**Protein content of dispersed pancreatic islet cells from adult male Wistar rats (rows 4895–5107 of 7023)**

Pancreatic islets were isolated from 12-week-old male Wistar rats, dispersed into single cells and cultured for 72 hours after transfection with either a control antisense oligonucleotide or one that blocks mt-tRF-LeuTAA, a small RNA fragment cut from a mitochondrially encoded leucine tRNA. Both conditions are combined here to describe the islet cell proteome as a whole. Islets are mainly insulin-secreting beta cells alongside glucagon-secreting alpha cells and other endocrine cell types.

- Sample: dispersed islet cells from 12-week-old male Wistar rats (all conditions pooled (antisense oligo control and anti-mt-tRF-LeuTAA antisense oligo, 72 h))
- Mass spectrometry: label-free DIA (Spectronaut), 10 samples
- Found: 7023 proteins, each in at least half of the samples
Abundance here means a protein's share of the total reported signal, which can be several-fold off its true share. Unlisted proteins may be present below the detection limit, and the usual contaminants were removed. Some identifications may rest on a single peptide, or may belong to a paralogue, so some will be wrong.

| gene name | share (ppm) |
| --- | --- |
| Txndc9 | 7 |
| Fam184a | 7 |
| Vstm2l | 7 |
| Pwp1 | 7 |
| Trim26 | 7 |
| Gatc | 7 |
| Smpd1 | 6.9 |
| Pptc7 | 6.9 |
| Dmac2l | 6.9 |
| Sp3 | 6.9 |
| Meaf6 | 6.9 |
| Mcm6 | 6.9 |
| Cyp4v2 | 6.9 |
| LOC100911130 | 6.9 |
| Dtd2 | 6.9 |
| Rrp1 | 6.9 |
| Inpp5f | 6.9 |
| Ubr5 | 6.9 |
| Ids | 6.8 |
| Zc2hc1a | 6.8 |
| Nudt14 | 6.8 |
| Gpr107 | 6.8 |
| Zdhhc3 | 6.8 |
| Pde8a | 6.8 |
| Nmi | 6.8 |
| Akap8l | 6.8 |
| Chmp6 | 6.8 |
| Ext2 | 6.8 |
| Gpam | 6.8 |
| Tbc1d8 | 6.8 |
| Mocs2 | 6.8 |
| A0A0G2K7N7 | 6.8 |
| Sytl5 | 6.8 |
| Rmc1 | 6.8 |
| F2 | 6.8 |
| Hip1 | 6.8 |
| Ttc8 | 6.7 |
| Cd276 | 6.7 |
| Rb1cc1 | 6.7 |
| Fmc1 | 6.7 |
| Rcbtb2 | 6.7 |
| Rap2b | 6.7 |
| Taf9/Taf9b | 6.7 |
| Slc38a7 | 6.7 |
| Dctn5 | 6.7 |
| Npl | 6.7 |
| Pum3 | 6.7 |
| Hikeshi | 6.7 |
| Uqcr10 | 6.7 |
| Dcaf5 | 6.7 |
| Ubap1 | 6.7 |
| Wnt4 | 6.7 |
| Ndufaf6 | 6.6 |
| Chmp7 | 6.6 |
| Lig4 | 6.6 |
| Timm21 | 6.6 |
| Wdr55 | 6.6 |
| Plvap | 6.6 |
| Ccdc12 | 6.6 |
| LOC365839 | 6.6 |
| Edem1 | 6.6 |
| Nsg2 | 6.6 |
| Galnt7 | 6.6 |
| Abhd17b | 6.6 |
| Noc3l | 6.6 |
| M0RDY2 | 6.6 |
| Szrd1 | 6.6 |
| Sumf1 | 6.6 |
| Hist1h1c | 6.6 |
| Gcfc2 | 6.6 |
| Slc9a8 | 6.6 |
| Ttc19 | 6.6 |
| Snx14 | 6.6 |
| Atrn | 6.5 |
| Slc39a11 | 6.5 |
| F8a1 | 6.5 |
| Trmt2a | 6.5 |
| Ripk2 | 6.5 |
| Ythdf2 | 6.5 |
| Ccny | 6.5 |
| Vsig10 | 6.5 |
| Aplp2 | 6.5 |
| Ep300 | 6.5 |
| Bcl7c | 6.5 |
| Atp11b | 6.5 |
| Osbpl3 | 6.5 |
| Mif4gd | 6.5 |
| Hfe | 6.5 |
| Top3b | 6.5 |
| Dcp1b | 6.4 |
| Ankrd50 | 6.4 |
| Wdfy1 | 6.4 |
| Nbeal1 | 6.4 |
| Pxk | 6.4 |
| Evi5l | 6.4 |
| Hmbox1 | 6.4 |
| Mfn1 | 6.4 |
| Ppp3cb | 6.4 |
| Twistnb | 6.4 |
| Hdac4 | 6.4 |
| Tprg1l | 6.4 |
| Napb | 6.4 |
| Ppp1r37 | 6.4 |
| Rpa1 | 6.4 |
| Casd1 | 6.4 |
| Cbr4 | 6.4 |
| Usp6nl | 6.4 |
| Ppp2cb | 6.4 |
| Gfer | 6.3 |
| Fhl1 | 6.3 |
| Sncg | 6.3 |
| Cadm4 | 6.3 |
| Trappc2b | 6.3 |
| Dynlt1 | 6.3 |
| Ngp | 6.3 |
| Pikfyve | 6.3 |
| Bmp1 | 6.3 |
| Fuom | 6.3 |
| Srgap2 | 6.3 |
| Pstpip2 | 6.3 |
| Sharpin | 6.3 |
| Plekhf2 | 6.3 |
| Chpf2 | 6.2 |
| Med14 | 6.2 |
| Nid2 | 6.2 |
| Zfp516 | 6.2 |
| Ipo13 | 6.2 |
| Stn1 | 6.2 |
| Chic1 | 6.2 |
| Pex16 | 6.2 |
| Fchsd1 | 6.2 |
| Jtb | 6.2 |
| Sin3b | 6.2 |
| Slc20a2 | 6.2 |
| Mrpl22 | 6.2 |
| Mrpl55 | 6.2 |
| Erbin | 6.2 |
| Glt8d1 | 6.1 |
| Cd99l2 | 6.1 |
| Chuk | 6.1 |
| LOC361985 | 6.1 |
| Rab11fip1 | 6.1 |
| Pus7 | 6.1 |
| Tbc1d10a | 6.1 |
| Fkbp9 | 6.1 |
| Fermt3 | 6.1 |
| Sp100 | 6.1 |
| Fam160b2 | 6.1 |
| Mfsd1 | 6.1 |
| Tefm | 6.1 |
| Rnf181 | 6.1 |
| Nrm | 6.1 |
| Trio | 6.1 |
| Fam174b | 6.1 |
| Chn1 | 6.1 |
| Scoc | 6.1 |
| Ampd3 | 6.1 |
| Twsg1 | 6.1 |
| Nol10 | 6.1 |
| Plekhg3 | 6.1 |
| Pvr | 6.1 |
| Ebp | 6.1 |
| Extl3 | 6.1 |
| Prkd2 | 6.1 |
| Mrpl21 | 6.1 |
| Rlc-a | 6.1 |
| Lama5 | 6 |
| Med15 | 6 |
| Ghr | 6 |
| Rmnd1 | 6 |
| Dnajc25 | 6 |
| Myo5b | 6 |
| Ccdc43 | 6 |
| Abl2 | 6 |
| Atg9a | 6 |
| Nol9 | 6 |
| Kcnk6 | 6 |
| Zfp800 | 6 |
| Ccdc97 | 6 |
| Paip2 | 6 |
| Cdk12 | 6 |
| St3gal4 | 6 |
| Prkci | 6 |
| Psmg3 | 6 |
| Ctss | 6 |
| Rtp4 | 6 |
| B3glct | 6 |
| Limd2 | 6 |
| Qtrt2 | 5.9 |
| Rbm33 | 5.9 |
| Tsku | 5.9 |
| Dcaf1 | 5.9 |
| Afp | 5.9 |
| Brsk2 | 5.9 |
| Mrps11 | 5.9 |
| Nipsnap3b | 5.9 |
| Etnk1 | 5.9 |
| Plpp3 | 5.9 |
| C2cd5 | 5.9 |
| Cdk5rap1 | 5.9 |
| Mvb12a | 5.9 |
| Ccdc137 | 5.9 |
| Cdk17 | 5.9 |
| Ufsp1 | 5.9 |
| Msh6 | 5.9 |
| Flcn | 5.9 |
| Plch1 | 5.9 |
| Fastkd2 | 5.9 |
| C4b | 5.9 |
| Ptgs1 | 5.9 |
| Gsr | 5.8 |
| A0A0G2K5D3 | 5.8 |
| Prr3 | 5.8 |